Title: Clathrin heavy chain 1 (Cltc), Rattus norvegicus

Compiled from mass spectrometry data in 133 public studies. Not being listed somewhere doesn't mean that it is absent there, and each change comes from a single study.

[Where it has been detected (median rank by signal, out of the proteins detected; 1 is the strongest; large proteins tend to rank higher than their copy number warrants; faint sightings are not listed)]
lateral septum [rank 4 of 3800 (1 study)]
medial amygdala [rank 10 of 4500 (1 study)]
neurointermediate lobe of pituitary [rank 13 of 7400 (2 studies, 11 to 15)]
Sertoli cells [rank 15 of 4400 (1 study)]
visual cortex [rank 10 of 1900 (1 study)]
neocortex [rank 14 of 3300 (1 study)]
hippocampus [rank 17 of 4000 (11 studies, middle half 10 to 52)]
cardiomyocyte-neuron co-culture [rank 14 of 2500 (1 study)]
thymus [rank 19 of 3800 (1 study)]
RCS cells [rank 19 of 3400 (1 study)]
NR8383 macrophages [rank 13 of 1300 (1 study)]
spermatocytes [rank 30 of 4300 (1 study)]
INS-1E cells [rank 38 of 6300 (2 studies, 9 to 67)]
medial prefrontal cortex [rank 33 of 4500 (1 study)]
cochlea [rank 23 of 2000 (1 study)]
spermatids [rank 36 of 4200 (1 study)]
cortical neurons [rank 35 of 3300 (2 studies, 25 to 45)]
biotube graft [rank 25 of 1600 (1 study)]
cardiac fibroblasts [rank 35 of 2800 (1 study)]
ovary [rank 33 of 2400 (1 study)]
frontal cortex [rank 54 of 5800 (2 studies, 4 to 100)]
INS-1 832/13 cells [rank 42 of 3200 (1 study)]
INS-1 cells [rank 53 of 5000 (1 study)]
cerebellum molecular layer [rank 55 of 5100 (1 study)]
cerebral cortex [rank 49 of 3900 (1 study)]
prostate [rank 51 of 3900 (1 study)]
brain [rank 46 of 3000 (8 studies, middle half 10 to 56)]
primitive heart tube [rank 74 of 7100 (1 study)]
left atrium [rank 66 of 5600 (1 study)]
oligodendrocyte precursor cells [rank 52 of 3400 (1 study)]
right atrium [rank 68 of 5700 (1 study)]
astrocytes [rank 46 of 2200 (2 studies, 42 to 50)]
nucleus accumbens [rank 78 of 5900 (2 studies, 39 to 120)]
cardiomyocytes [rank 62 of 3500 (4 studies, 45 to 490)]
cerebellar white matter [rank 76 of 4900 (1 study)]
NR8383 cells [rank 68 of 3700 (2 studies, 13 to 120)]
bone marrow mesenchymal stromal cells [rank 96 of 7300 (1 study)]
heart primordium [rank 100 of 7200 (1 study)]
cultured neuronal cells [rank 96 of 6300 (1 study)]
C6 cells [rank 41 of 1100 (2 studies, 33 to 49)]
R28 cells [rank 90 of 4200 (1 study)]
retina [rank 33 of 520 (2 studies, 16 to 50)]
colon [rank 68 of 1800 (1 study)]
lung [rank 110 of 5100 (3 studies, 69 to 160)]
tendon [rank 24 of 220 (1 study)]
PC12 cells [rank 110 of 3600 (3 studies, 22 to 120)]
ependymal cells [rank 66 of 1100 (1 study)]
periodontal ligament [rank 31 of 190 (1 study)]
spinal dorsal horn [rank 94 of 1700 (1 study)]
trigeminal ganglion [rank 170 of 4800 (1 study)]
left ventricle [rank 180 of 5400 (1 study)]
submandibular gland [rank 170 of 4700 (1 study)]
heart ventricle [rank 120 of 2100 (1 study)]
kidney [rank 180 of 4000 (6 studies, 130 to 200)]
right ventricle [rank 170 of 3200 (2 studies, 140 to 190)]
testis [rank 200 of 3000 (4 studies, 150 to 240)]
glomerulus [rank 310 of 6200 (1 study)]
liver [rank 230 of 3300 (13 studies, middle half 150 to 340)]
spinal cord [rank 320 of 5500 (4 studies, 73 to 540)]
kidney tubules [rank 330 of 5900 (1 study)]
blood [rank 200 of 1400 (1 study)]
spleen [rank 300 of 2600 (1 study)]
atrial cardiomyocytes [rank 400 of 4400 (1 study)]
heart left ventricle [rank 350 of 3300 (5 studies, 54 to 400)]
cerebrospinal fluid [rank 210 of 990 (1 study)]
heart [rank 320 of 2100 (13 studies, middle half 230 to 360)]
skeletal muscle [rank 430 of 2600 (2 studies, 340 to 530)]
liver microtissues [rank 260 of 880 (1 study)]
tibialis anterior muscle [rank 270 of 640 (1 study)]
primary hepatocytes [rank 510 of 2200 (1 study)]
gastrocnemius muscle [rank 230 of 400 (1 study)]
bronchoalveolar lavage fluid [rank 270 of 470 (1 study)]
muscle [rank 520 of 1400 (1 study)]
plantaris muscle [rank 520 of 1100 (1 study)]
urine [rank 840 of 1900 (1 study)]

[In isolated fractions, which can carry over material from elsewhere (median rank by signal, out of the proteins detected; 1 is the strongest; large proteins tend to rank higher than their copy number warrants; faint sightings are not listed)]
prefrontal cortex, non-synaptic mitochondria [rank 1 of 960 (1 study)]
prefrontal cortex, synaptosomes [rank 2 of 1800 (1 study)]
frontal cortex, synaptosomes [rank 5 of 6700 (1 study)]
hippocampus, synaptoneurosomes [rank 7 of 3800 (1 study)]
prefrontal cortex, cytosol [rank 8 of 1200 (2 studies, 8 to 9)]
hippocampus, synaptosomes [rank 14 of 2100 (1 study)]
striatum, membranes [rank 15 of 2400 (1 study)]
INS-1E cells, nucleus [rank 31 of 9300 (1 study)]
L6 myoblasts, membranes [rank 33 of 6200 (1 study)]
liver, microsomes [rank 36 of 5400 (1 study)]
cardiomyocytes, membranes and myofilaments [rank 29 of 1500 (1 study)]
prefrontal cortex, synaptosol [rank 23 of 850 (1 study)]
PC12 cells, culture medium [rank 35 of 1600 (2 studies, 16 to 54)]
INS-1E cells, cytoplasm [rank 82 of 6800 (1 study)]
INS-1E cells, membranes [rank 180 of 9300 (1 study)]
cultured neuronal cells, culture medium [rank 110 of 2900 (1 study)]
juxtamedullary renal cortex, depleted of abundant proteins [rank 82 of 1500 (1 study)]
outer renal cortex, depleted of abundant proteins [rank 83 of 1500 (1 study)]
spleen, extracellular matrix extract [rank 53 of 480 (1 study)]
NR8383 macrophages, culture medium [rank 70 of 540 (1 study)]
right ventricle, mitochondria [rank 160 of 2500 (1 study)]
heart, mitochondria [rank 98 of 790 (1 study)]
NR8383 cells, culture medium [rank 93 of 450 (1 study)]
C6 cells, culture medium [rank 120 of 630 (1 study)]
spermatids, manchette [rank 260 of 1700 (1 study)]
brain, synaptic vesicles [rank 400 of 3200 (1 study)]
cortical neurons, cell surface [rank 230 of 830 (1 study)]

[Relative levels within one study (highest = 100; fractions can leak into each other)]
brain 100, kidney 34, lung 29, testis 19, down to skeletal muscle 8
kidney 100, lung 76, testis 47, skeletal muscle 32
brain 100, kidney 49, testis 32, liver 25
fractions of INS-1E cells: nucleus 100, cytoplasm 36, whole 28, membranes 16

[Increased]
heart tissue of rats; myocardial infarction vs sham operation, 15 days after operation: 1.6-fold (n=3)

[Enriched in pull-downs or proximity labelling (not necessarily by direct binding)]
streptavidin pull-downs from adult rat cardiomyocytes expressing Cavβ2b-V5-APEX2, treated with biotin-phenol; biotinylated (+H2O2) vs non-activated (-H2O2) Cavβ2b-APEX2 pull-down: quantified only in with H2O2 (n=3)

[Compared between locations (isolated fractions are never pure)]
Rattus norvegicus brain; synaptic vesicle fraction vs synaptosome fraction: 43-fold lower (n=3)
Rattus norvegicus; brain vs liver: 4-fold higher (n=3)
femoral bone tissue of rats; defect callus with scaffold vs contralateral bone, diabetic rats, 21 days: 1.5-fold lower (n=4)
Rattus norvegicus INS-1E cells; membrane fraction vs total lysate: 2-fold lower (n=3)
Rattus norvegicus INS-1E cells; nucleus vs total lysate: 3.4-fold higher (n=3)
Rattus norvegicus; kidney vs liver: 1.9-fold higher (n=3)
heart tissue of rats; left atrium vs left ventricle: 1.7-fold higher (n=3)
Rattus norvegicus; liver vs brain: 6.8-fold lower (n=8, technical repeats)
Rattus norvegicus; skeletal muscle vs liver, both fresh frozen: 3-fold lower (n=4)
Rattus norvegicus; leg muscle vs kidney: 2.9-fold lower (n=4)
Rattus norvegicus; testis vs kidney: 2.1-fold lower (n=4)